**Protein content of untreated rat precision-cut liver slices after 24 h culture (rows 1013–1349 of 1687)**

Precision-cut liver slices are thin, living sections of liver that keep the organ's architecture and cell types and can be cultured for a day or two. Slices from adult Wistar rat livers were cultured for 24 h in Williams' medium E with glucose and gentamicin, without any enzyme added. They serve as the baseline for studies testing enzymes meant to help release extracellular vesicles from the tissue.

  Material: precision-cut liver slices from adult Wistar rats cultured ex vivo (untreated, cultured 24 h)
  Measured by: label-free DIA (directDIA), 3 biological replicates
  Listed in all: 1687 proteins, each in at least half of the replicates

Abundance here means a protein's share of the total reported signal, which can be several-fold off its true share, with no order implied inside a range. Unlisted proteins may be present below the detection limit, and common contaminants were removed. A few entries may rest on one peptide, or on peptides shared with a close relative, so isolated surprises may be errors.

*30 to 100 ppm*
gene name	accession
A1bg	Q9EPH1
A1cf	Q923K9
Abhd1	Q5RK23
Acbd3	Q7TNY6
Acbd5	A0FKI7
Acot12	Q99NB7
Acot7	Q64559
Acp2	P20611
Actn1	Q9Z1P2
Actr2	Q5M7U6
Agt	P01015
Ahsg	P24090
Aimp2	Q32PX2
Akr1c15	D3ZF77
Akr1e2	Q5U1Y4
Alcam	O35112
Aldh16a1	Q3T1L0
Anp32a	P49911
Anp32b	Q9EST6
Ap1b1	P52303
Ap1m1	Q32Q06
Apcs	P23680
Apex1	P43138
Apoa1	P04639
Apoa4	P02651
Arf5	P84083
Arfgap2	Q3MID3
Arl1	P61212
Arl6ip5	Q9ES40
Arl8b	Q66HA6
Arpc1b	O88656
Asah1	Q6P7S1
Asgr2	P08290
Atad1	Q505J9
Atp1b1	P07340
Atp1b3	Q63377
Atxn10	Q9ER24
B0BNC9	B0BNC9
Bax	Q63690
Bdh2	D4A1J4
Bid	Q9JLT6
Blmh	P70645
Bst2	Q811A2
C4	P08649
Ca1	B0BNN3
Ca5a	P43165
Calm1/Calm2/Calm3	P0DP29
Capg	Q6AYC4
Capza1	B2GUZ5
Cbr1	P47727
Ccdc22	P86182
Ccdc51	Q5PPN7
Cd14	Q63691
Cd47	P97829
Cdh1	Q9R0T4
Cdh2	Q9Z1Y3
Cdk5rap3	Q9JLH7
Ckb	P07335
Clic1	Q6MG61
Clpx	Q5U2U0
Cnn3	P37397
Cnp	P13233
Col1a2	P02466
Copg2	D4ABY2
Cops4	Q68FS2
Coq3	Q63159
Cotl1	B0BNA5
Cox6a1	P10818
Cpne1	D4A1R8
Cpped1	Q66H71
Crls1	Q5U2V5
Crot	P11466
Cryl1	Q811X6
Csk	P32577
Cstb	P01041
Ctbp1	Q9Z2F5
Ctsh	P00786
Cttn	Q66HL2
Cyp2a3	P20812
Cyp2b1/Cyp2b2	P00176
Cyp2c12	P11510
Cyp2j3	P51590
Cyp3a2	P05183
Dao	O35078
Ddx1	Q641Y8
Dhodh	Q63707
Dlg1	Q62696
Dll4	D3ZHH1
Dpep1	P31430
Dpp7	Q9EPB1
Dynll1/Dynll2	P63170
Efhd2	Q4FZY0
Ehd3	Q8R491
Eif2s3	P81795
Eif3b	Q4G061
Eif3d	Q6AYK8
Eif3g	Q5RK09
Eif3h	Q6P9U8
Eif3j	A0JPM9
Eif5	Q07205
Elob	P62870
Emc10	Q6AYH6
Emc8	Q5FVL2
Eml2	Q6P6T4
Enpep	P50123
Erap1	Q9JJ22
Ero1a	Q8R4A1
Esyt1	Q9Z1X1
Fabp4	P70623
Fads2	Q9Z122
Fam162a	Q4QQV3
Fetub	Q9QX79
Fgl1	Q5M8C6
Fis1	P84817
Fkbp4	Q9QVC8
Fkbp8	Q3B7U9
Flnc	D3ZHA0
Fubp1	Q32PX7
Fuca1	P17164
Fxr1	Q5XI81
Fxyd1	O08589
G6pc1	P43428
Galk2	Q5XIG6
Galt	P43424
Gbp2	Q63663
Gc	P04276
Gch1	P22288
Gfm1	Q07803
Gmfb	Q63228
Gmppa	Q5XIC1
Gnai3	P08753
Gnas	P63095
Gnb1	P54311
Gpd2	P35571
Gphn	Q03555
Gps1	P97834
Gpx4	P36970
Gsta5	P46418
Gusb	P06760
H2az1	P0C0S7
Hdac1	Q4QQW4
Herc4	Q5PQN1
Hexb	Q6AXR4
Hmox1	P06762
Hnrnpdl	Q3SWU3
Hnrnph1	Q8VHV7
Hsd17b7	Q62904
Hsdl2	Q4V8F9
Hspa13	O35162
Hspa1l	P55063
Htra4	D3ZKF5
Ide	P35559
Idh3B	Q68FX0
Idh3g	P41565
Idi1	O35760
ifitm3	P26376
Ilf2	Q7TP98
Isoc2	Q5U3Z3
Itga1	P18614
Itgb1	P49134
Kdelr1	Q569A6
Kyat1	Q08415
Lamp1	P14562
Lamtor3	Q5U204
Lgals3	P08699
Lgsn	Q7TT51
Lima1	F1LR10
Lmf2	A1L1J9
Lmnb1	P70615
Lonp2	Q3MIB4
Lyn	Q07014
M6pr	Q6AY20
Macrod1	Q8K4G6
Map1	P01048
Map2k1	Q01986
Map2k2	P36506
Map4	Q5M7W5
Mat2a	P18298
Matr3	P43244
Mbl2	P08661
Mecr	Q9Z311
Memo1	Q4QQR9
Mesd	Q5U2R7
Mgll	Q8R431
Mri1	Q5HZE4
Msmo1	O35532
Mt-co1	P05503
Mt-nd1	P03889
Mtpn	P62775
Myo1b	Q05096
Myo1c	Q63355
Myo1e	Q63356
Naga	Q66H12
Napa	P54921
Nat1	P50297
Naxd	D4AAT7
Ndufa11	Q80W89
Ndufa5	Q63362
Nedd4	Q62940
Nf2	Q63648
Nfia	P09414
Nlrx1	Q5FVQ8
Nt5e	P21588
Nudc	Q63525
Nudt19	Q6AYD9
Nudt5	Q6AY63
Nutf2	P61972
Oasl2	Q5MYT9
Opa1	Q2TA68
Otub1	B2RYG6
P08932	P08932
Parva	Q9HB97
Pctp	P53809
Pdcd6	G3V7W1
Pdlim1	P52944
Pepd	Q5I0D7
Pex6	P54777
Pfkfb1	P07953
Pfkl	P30835
Picalm	O55012
Pkm	P11980
Plaa	P54319
Plbd2	Q4QQW8
Pld3	Q5FVH2
Ppm1a	P20650
Ppp1ca	P62138
Ppp1cb	P62142
Ppp1r7	Q5HZV9
Prep	O70196
Prkaa2	Q09137
Prkab1	P80386
Prkacb	P68182
Prmt1	Q63009
Prps1	P60892
Prpsap1	Q63468
Prrc1	Q3T1I4
Psmb5	P28075
Psmc5	P62198
Ptpmt1	P0C089
Pura	P86252
Qars1	Q66H61
Qprt	Q5I0M2
Rab10	P35281
Rab1b	P10536
Rab29	Q63481
Rab6a	Q9WVB1
Rab9a	Q99P75
Rabggta	Q08602
Rad23b	Q4KMA2
Rbp4	P04916
Rdh10	Q80ZF7
Rhoa	P61589
Rhot2	Q7TSA0
Rmdn2	Q498D5
Rnpep	O09175
Rpl21	P20280
Rpl29	P25886
Rpl36	P39032
Rpl37a	P61515
Rplp2	P02401
Rps21	P05765
Rras	D3Z8L7
Rusf1	Q499P8
Ruvbl1	P60123
Sars1	Q6P799
Scpep1	Q920A6
Sds	P09367
Sec13	Q5XFW8
Sec16b	Q75N33
Sel1l	Q80Z70
Selenof	Q923V8
Selenot	Q1H5H1
Septin11	B3GNI6
Septin2	Q91Y81
Serpina10	Q62975
Serping1	Q6P734
Serpinh1	P29457
Set	Q63945
Sgpl1	Q8CHN6
Siae	P82450
Skp1	Q6PEC4
Slc10a1	P26435
Slc16a1	P53987
Slc22a1	Q63089
Slc22a7	Q5RLM2
Slco1a1	P46720
Slco2a1	Q00910
Snrnp200	F1LNJ2
Snrpb/Snrpn	P17136
Snu13	P55770
Snx1	Q99N27
Soat2	Q7TQM4
Sorbs2	O35413
Srr	Q76EQ0
Srsf6	G3V6S8
Ssbp1	P28042
Ssr3	Q08013
Stip1	O35814
Stx5	Q08851
Sub1	Q63396
Sugt1	B0BN85
Sult1c2a	Q9WUW9
Sult1e1	P52844
Surf1	Q9QXU2
Syngr2	O54980
Tars2	Q68FW7
Tbrg4	Q5M9G9
Tdo2	P21643
Thop1	P24155
Timm13	P62076
Tjp1	A0A0G2K2P5
Tmed2	Q63524
Tmem109	Q6AYQ4
Tmem214	A1L1L2
Tmem38b	Q68FV1
Tmlhe	Q91ZW6
Tor1a	Q68G38
Tpm3	Q63610
Tpmt	Q9Z0T0
Tpp2	Q64560
Tra2b	P62997
Trim28	O08629
Ttr	P02767
Twf1	Q5RJR2
Txndc12	Q498E0
Txnrd2	Q9Z0J5
Uba5	Q5M7A4
Ube4a	Q6P7A2
Ubxn4	Q5HZY0
Uchl3	Q91Y78
Ufc1	Q6BBI8
Ugt1a2	P20720
Ugt2a1	P36510
Vac14	Q80W92
Vkorc1	Q6TEK4
Vkorc1l1	Q6TEK3
Xpo1	Q80U96